## PADG_05778 (Glycogen [starch] synthase), Paracoccidioides brasiliensis

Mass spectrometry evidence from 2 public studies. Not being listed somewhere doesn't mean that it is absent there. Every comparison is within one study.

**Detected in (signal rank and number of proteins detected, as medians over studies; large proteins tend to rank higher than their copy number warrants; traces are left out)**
  yeast cells	no. 550 of 1200 (1 study)
  cultured cells	no. 990 of 1800 (1 study)

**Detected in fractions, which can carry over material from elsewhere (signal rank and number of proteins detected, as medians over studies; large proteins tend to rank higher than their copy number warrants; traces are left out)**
  cultured cells, extracellular vesicles	no. 88 of 660 (1 study)